Satb1 (DNA-binding protein SATB1), Mus musculus

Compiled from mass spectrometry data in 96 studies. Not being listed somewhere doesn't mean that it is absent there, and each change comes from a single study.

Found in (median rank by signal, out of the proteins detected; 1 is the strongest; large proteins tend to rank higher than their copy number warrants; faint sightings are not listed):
• Th17 cells: #150 of 4600 (2 studies, 84 to 220)
• thymus: #240 of 7800 (3 studies, 140 to 1200)
• Th2 cells: #270 of 7200 (2 studies, 250 to 300)
• T-cell blasts: #220 of 4100 (1 study)
• lymph node T cells: #350 of 7000 (1 study)
• activated CD4+ T cells: #500 of 4600 (2 studies, 460 to 550)
• naive CD4+ T cells: #450 of 3500 (4 studies, 290 to 600)
• CD4+ T cells: #660 of 6600 (8 studies, middle half 520 to 1000)
• T cells: #600 of 5100 (4 studies, 170 to 2000)
• activated splenocytes: #680 of 5000 (1 study)
• natural killer cells: #650 of 4600 (1 study)
• spleen T cells: #570 of 3300 (1 study)
• CD8+ T cells: #860 of 6500 (15 studies, middle half 710 to 1000)
• cytotoxic T cells: #1000 of 6600 (5 studies, 630 to 2400)
• splenic CD4+ T cells: #620 of 1700 (1 study)
• naive CD8+ T cells: #1200 of 4700 (2 studies, 690 to 1600)
• blood basophils: #1100 of 3700 (1 study)
• blastocyst: #1300 of 4400 (3 studies, 700 to 2600)
• activated B cells: #1700 of 7800 (2 studies, 1000 to 2400)
• blood myeloid cells: #2100 of 6000 (1 study)
• B cells: #2300 of 6000 (3 studies, 2200 to 2600)
• blood progenitor cells: #2700 of 8300 (1 study)
• cerebral cortex: #2500 of 7000 (5 studies, 2000 to 4700)
• primary neurons: #3000 of 9200 (1 study)
• cortical thymic epithelial cells: #1700 of 2900 (1 study)
• morula: #2200 of 4300 (2 studies, 2000 to 2300)
• spleen B cells: #2600 of 5900 (2 studies, 2200 to 2900)
• colon (Mus musculus with Citrobacter rodentium): #2500 of 4700 (1 study)
• lung tumor: #2800 of 5500 (1 study)
• spleen: #3500 of 8200 (4 studies, 3000 to 4400)
• MII oocytes: #3000 of 5200 (2 studies, 2700 to 3200)
• cortical neurons: #3500 of 7300 (2 studies, 3300 to 3800)
• femur: #3400 of 6200 (1 study)
• full-grown oocytes: #2800 of 4200 (1 study)
• neuroblastoma tumor: #4000 of 8200 (2 studies, 3900 to 4100)
• late 1-cell embryo: #3300 of 5200 (2 studies, 3000 to 3700)
• γδT17 cells: #3600 of 6100 (1 study)
• pelvis: #3700 of 6100 (1 study)
• forearm bone: #3800 of 6400 (1 study)
• cortex: #4300 of 6700 (1 study)
• hippocampus: #4600 of 7500 (2 studies, 4200 to 5100)
• kidney: #7100 of 11000 (1 study)
• liver: #7200 of 11000 (1 study)

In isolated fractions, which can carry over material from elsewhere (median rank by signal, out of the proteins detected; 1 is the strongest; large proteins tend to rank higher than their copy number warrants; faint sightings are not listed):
• T-cell blasts, exosomes: #240 of 3100 (1 study)
• T-cell blasts, T-cell immunological synaptosomes: #370 of 3300 (1 study)

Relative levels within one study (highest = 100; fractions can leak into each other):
• thymus 100, spleen 6
• blastocyst 100, morula 45, MII oocytes 31, late 1-cell embryo 26, down to late 2-cell embryo 11
• cerebral cortex 100, hippocampus 56
• fractions of neural stem cells: nucleus 100, whole 26

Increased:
• LPS + IL-4 stimulation vs naive — primary B cells from mouse lymph nodes, activated in culture — 2.4-fold (n=3)
• MYCi361 vs untreated, both activated — primary B cells from mouse lymph nodes — 1.6-fold (n=3)
• activated vs naive — primary B cells from mouse lymph nodes — 2.3-fold (n=3)
• anti-IgM + anti-CD40 + IL-4 (40 h) vs naive — B cells purified from lymph nodes of adult C57BL/6 mice — 1.6-fold (n=3)
• anti-IgM + IL-4 (40 h) vs naive — B cells purified from lymph nodes of adult C57BL/6 mice — 1.5-fold (n=3)
• blastocyst vs full-grown oocyte — blastocysts from C57BL/6J female x PWK/PhJ male mice, cultured in vitro from 8-cell embryos vs full-grown oocytes of C57BL/6J female mice — quantified only in Blastocyst (n=2)
• CpG ODN 1668 vs vehicle control — CD8+ T cells from mouse spleen expanded ex vivo — 1.9-fold (n=5)
• PD184352 (2 uM) vs no inhibitor, both GP33-stimulated for 24 h — CD8 T cells sorted from lymph nodes of P14 TCR-transgenic mice after in vitro peptide stimulation — 1.7-fold (n=3)
• NAE1 knockout vs wild type — activated CD8+ T cells from mice — 1.7-fold (n=4)
• MLN4924 vs untreated wild type — activated CD8+ T cells from mice — 1.8-fold (n=4)
• morula vs 8-cell embryo — mouse oocytes and preimplantation embryos — 1.9-fold (n=3)
• E15.5 vs E14 — neocortex lysate of CD-1 mice — 4-fold (n=3)
• P0 vs E17 — neocortex lysate of CD-1 mice — 2.4-fold (n=3)
• 4 weeks vs 1 week of age — spleen of C57BL/6J mice — 2.5-fold (n=10)
• IL-1β and IL-23 (psoriatic) vs IL-7 alone (homeostatic) — in vitro-expanded IL-17-producing γδ T cells from mouse lymph nodes — 4.1-fold (n=12)

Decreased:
• mTOR inhibitor (2 days) vs normal E4.5 — single pre-implantation mouse embryos — 1.6-fold (n=5)
• mTOR inhibitor (5 days) vs normal E4.5 — single pre-implantation mouse embryos — 1.7-fold (n=4)
• FOXO inhibitor vs none, both under mTOR inhibitor for 2 days — single pre-implantation mouse embryos — 1.6-fold (n=5)
• FOXO inhibitor vs none, both under mTOR inhibitor for 5 days — single pre-implantation mouse embryos — 1.8-fold (n=4)
• Compound 27 Elovl1 inhibitor (7 days) vs vehicle — membrane fraction of bone marrow cells from INR leukemic mice co-cultured with bone marrow endothelial cells — quantified only in 7 d vehicle (n=3)
• 4 weeks vs 1 week of age — brain of C57BL/6J mice — 3.3-fold (n=9)
• FOXK1 overexpression vs empty vector, both activated with CD3/CD28 for 24 h — primary CD4+ T cells from mice transduced with a Foxk1 vector vs primary CD4+ T cells from mice transduced with an empty vector — 1.6-fold (n=4)
• FOXK1 overexpression vs empty vector, both activated with CD3/CD28 for 48 h — primary CD4+ T cells from mice transduced with a Foxk1 vector vs primary CD4+ T cells from mice transduced with an empty vector — 1.7-fold (n=4)
• Dot1l knockout vs wild type — mouse CD8 T cells activated and expanded in culture for 8 days — 2.6-fold (n=4)
• SGC-0946 vs DMSO — mouse CD8 T cells activated and expanded in culture for 8 days — 1.8-fold (n=4)
• CD3/CD28 stimulation for 48 h vs not stimulated, Foxk1 knockout — CD8+ T cells from wild-type mice — 2.1-fold (n=4)
• late 2-cell embryo vs late 1-cell embryo — mouse oocytes and preimplantation embryos — 2.3-fold (n=3)
• IgE and IL-4 vs untreated — cultured primary mouse mast cells — 1.8-fold (n=4)
• 4F mini-oocytes (day 21) vs in vivo fully grown oocytes — oocyte-like cells (mini-oocytes) induced in culture from mouse embryonic stem cells vs fully grown oocytes collected from ovaries of mice — 6.8-fold (n=3)
• 8F mini-oocytes (day 21) vs in vivo fully grown oocytes — oocyte-like cells (mini-oocytes) induced in culture from mouse embryonic stem cells vs fully grown oocytes collected from ovaries of mice — 8.2-fold (n=3)
• activated (CD11a-positive) vs control (CD11a-negative) CD4+ T cells, in wild-type mice — flow-sorted splenic CD4+ T cells from Plasmodium chabaudi-infected mice at day 6 of infection — 1.6-fold (n=3)
• cold (5 °C) vs thermoneutral (30 °C), 3 weeks — subcutaneous white adipose tissue of male C57BL/6J mice — 4.6-fold (n=5)
• hypoxia vs normoxia, wild type — murine T cells — 1.8-fold (n=4)

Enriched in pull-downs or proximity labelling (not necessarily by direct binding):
• wild-type Emu enhancer bait vs deltaMAR (MAR-deleted) control bait — DNA-affinity pull-downs with the Ig Emu enhancer bait from nuclear extracts of mouse 38B9 pre-B cells vs DNA-affinity pull-downs with the deltaMAR-mutant Ig Emu enhancer bait from nuclear extracts of mouse 38B9 pre-B cells — 11-fold (n=8)
• HA-IKZF1 wild-type pull-down vs control cells pull-down — anti-HA pull-downs from mouse B3 pre-B cells — quantified only in IKZF1 wild type (n=3)
• CD5-OST pull-down vs wild-type control pull-down, anti-CD3 and anti-CD4 stimulation for 30 s — Strep-Tactin pull-downs from short-term expanded primary CD4+ T cells of mice — 2.1-fold (n=3)

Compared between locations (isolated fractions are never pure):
• cTECs vs mTECs — Mus musculus — 1.6-fold higher (n=3)
• nucleus vs whole cell input — mouse neural stem cells — 3.8-fold higher (n=4)
• pDC vs cDC2 — Mus musculus — 3.4-fold lower (n=4)
• exosomes vs parental cell lysate — Mus musculus T-cell blasts — 1.8-fold higher (n=3)
• TIS vs parental cell lysate — Mus musculus T-cell blasts — 3.1-fold higher (n=3)
• thymus vs spleen — Mus musculus — 15-fold higher (n=3)

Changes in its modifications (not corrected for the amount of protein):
• S38 phosphorylation (Q60611): pilocarpine-induced status epilepticus vs mock treatment, both 24 h after, diazepam given to both — hippocampus of adult male C57BL/6N mice — 1.4-fold lower (n=4)
• S638 phosphorylation (Q60611): pilocarpine-induced status epilepticus vs mock treatment, both 24 h after, diazepam given to both — hippocampus of adult male C57BL/6N mice — 1.3-fold lower (n=4)